Title: Cox6a2 (Cytochrome c oxidase subunit 6A2, mitochondrial), Mus musculus

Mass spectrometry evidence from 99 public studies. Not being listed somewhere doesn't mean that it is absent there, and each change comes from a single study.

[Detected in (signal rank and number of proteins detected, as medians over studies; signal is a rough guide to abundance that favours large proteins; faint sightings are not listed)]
- quadriceps muscle | #140 of 3100 (3 studies, 66 to 190)
- cardiomyocytes | #180 of 3400 (4 studies, 96 to 280)
- right ventricle | #250 of 4800 (4 studies, 20 to 710)
- left ventricle | #260 of 4700 (6 studies, 29 to 760)
- tibialis anterior muscle | #170 of 1900 (2 studies, 170 to 180)
- gastrocnemius muscle | #260 of 3400 (5 studies, 180 to 760)
- heart infarct border zone | #330 of 2900 (1 study)
- heart | #380 of 3600 (31 studies, middle half 200 to 920)
- soleus muscle | #430 of 4200 (7 studies, 160 to 1900)
- triceps brachii muscle | #340 of 2000 (1 study)
- skeletal muscle fibers | #420 of 1700 (2 studies)
- rectus femoris muscle | #540 of 2700 (1 study)
- heart left ventricle | #780 of 3500 (6 studies, 230 to 3100)
- diaphragm | #1200 of 6100 (1 study)
- left atrium | #1200 of 5300 (2 studies, 730 to 1700)
- skeletal muscle | #980 of 3300 (13 studies, middle half 390 to 1600)
- right atrium | #1400 of 5500 (2 studies, 720 to 2000)
- muscle-tendon junction | #1300 of 3400 (1 study)
- muscle | #1700 of 3500 (2 studies, 1100 to 2400)
- tendon | #2200 of 3600 (1 study)
- hypothalamus | #3500 of 6300 (1 study)
- pelvis | #3600 of 6100 (1 study)
- forearm bone | #4200 of 6400 (1 study)
- lung | #4900 of 7900 (3 studies, 2400 to 5400)

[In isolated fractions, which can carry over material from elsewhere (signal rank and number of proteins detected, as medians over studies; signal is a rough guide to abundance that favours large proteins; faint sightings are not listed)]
- skeletal muscle, mitochondria | #90 of 800 (2 studies, 59 to 120)
- heart, mitochondria | #120 of 890 (15 studies, middle half 100 to 160)
- heart, membranes | #310 of 3800 (2 studies, 88 to 530)
- skeletal muscle, myofibrillar fraction | #180 of 1100 (1 study)
- heart, integral membranes | #220 of 1100 (1 study)
- heart, decellularized extracellular matrix | #440 of 2600 (1 study)

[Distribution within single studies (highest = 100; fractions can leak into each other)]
- right ventricle 100, left ventricle 80, right atrium 25, left atrium 10
- heart 100, skeletal muscle 31, bone marrow 4

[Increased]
- 4 weeks vs 1 week of age — kidney of C57BL/6J mice — 1.7-fold (n=10)

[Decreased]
- Ssbp1 knockout vs control — ultrapure mitochondria isolated from hearts of 11-week-old mice — 2.9-fold (n=5)
- Ssbp1 knockout vs control — ultrapure mitochondria isolated from hearts of 17-week-old mice — 16-fold (n=5)
- heterozygous Chchd10 mutant knock-in vs wild type — heart tissue of mice — 3.1-fold (n=4)
- cardiac-specific Cox10 knockout vs wild type — heart of young mice — 2.3-fold (n=5)
- Polrmt knockout vs control — Percoll-purified mitochondria from hearts of mice — 9.4-fold (n=9)
- Tfam knockout vs control — Percoll-purified mitochondria from hearts of mice — 25-fold (n=2)
- Mterf4 knockout vs control — Percoll-purified mitochondria from hearts of mice — 80-fold (n=4)
- Lrpprc knockout vs control — Percoll-purified mitochondria from hearts of mice — 35-fold (n=3); this study has 2 more such comparisons
- Barth syndrome model vs wild type, both given solvent — heart tissue of mice — 2.3-fold (n=3)
- Pkp2 conditional knockout vs control — right ventricle of mice — 2.1-fold (n=5)
- CAG-TFAM overexpression vs control — skeletal muscle of C57BL/6N mice — 10-fold (n=4)

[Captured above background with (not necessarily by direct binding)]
- DBT antibody IP vs IgG IP, wild-type mice — anti-DBT immunoprecipitates from heart lysates of mice — quantified only in DBT IP WT (n=3)

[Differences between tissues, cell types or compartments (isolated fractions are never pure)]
- heart vs brown adipose tissue — Mus musculus mitochondria — 240-fold higher (n=5)
- heart vs skeletal muscle mitochondria, fed — Mus musculus mitochondria — 3.6-fold lower (n=5)
- left atrium vs left ventricle — heart tissue of mice — 5.9-fold lower (n=3)
- liver vs heart — Mus musculus mitochondria — 49-fold lower (n=5)
- right atrium vs right ventricle — heart tissue of mice — 4-fold lower (n=3)
- tendon vs central muscle — soleus muscle of mice, dissected into parts — 2.7-fold lower (n=4)

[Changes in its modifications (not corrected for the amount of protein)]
- S9 and/or S11 phosphorylation (P43023): 450 mOsm/l medium vs 350 mOsm/l control, both at 37 °C — quiescent primary lung fibroblasts from mice, grown to confluence in culture — 1.7-fold lower (n=2)